**Subcutaneous adipose tissue proteome of female mice carrying UCP1 C253A after a high-fat high-sucrose diet**

UCP1 is the mitochondrial uncoupling protein that lets thermogenic fat burn fuel as heat. Cysteine 253 is an allosteric site whose covalent modification raises UCP1 activity. Mice with this cysteine replaced by alanine, and wild-type controls, were fed a high-fat high-sucrose diet for 12 weeks, and whole subcutaneous fat from females was compared. In males of this model the mutation is linked to immune cell infiltration and inflammation in adipose tissue.

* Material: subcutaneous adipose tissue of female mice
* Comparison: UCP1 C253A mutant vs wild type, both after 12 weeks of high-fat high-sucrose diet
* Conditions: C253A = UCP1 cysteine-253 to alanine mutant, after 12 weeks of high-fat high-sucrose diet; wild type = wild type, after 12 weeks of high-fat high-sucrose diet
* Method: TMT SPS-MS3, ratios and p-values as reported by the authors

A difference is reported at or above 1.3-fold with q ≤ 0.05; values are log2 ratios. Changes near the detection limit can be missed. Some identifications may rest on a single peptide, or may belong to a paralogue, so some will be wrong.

Of 7505 proteins compared, none was higher and 1 lower in “C253A” than in “wild type”.

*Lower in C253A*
gene_name	protein_id	name	log2_ratio
Ankrd46	Q8BTZ5	Ankyrin repeat domain-containing protein 46	-0.4

Across 7505 quantified proteins, one difference passed the cut-off: a modest decrease in ankyrin repeat domain-containing protein 46 (Ankrd46).